== Fgr Tyrosine-protein kinase Fgr, Rattus norvegicus ==

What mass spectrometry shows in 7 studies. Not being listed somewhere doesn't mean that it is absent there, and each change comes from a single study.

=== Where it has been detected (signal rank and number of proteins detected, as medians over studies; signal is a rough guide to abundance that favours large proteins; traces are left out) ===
* NR8383 macrophages [#640 of 1300 (1 study)]
* submandibular gland [#1200 of 4700 (1 study)]
* NR8383 cells [#1200 of 3700 (2 studies, 840 to 1600)]
* biotube graft [#870 of 1600 (1 study)]

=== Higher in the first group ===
* NHE6 knockout vs wild type, in hippocampus of young (1.5-month-old) male rats: 1.9× (n=7)
* NHE6 knockout vs wild type, in hippocampus of 8.5-month-old male rats: 1.8× (n=7)
* 6 h after oleic acid vs before treatment, in lung tissue of rats: 2.1× (n=3)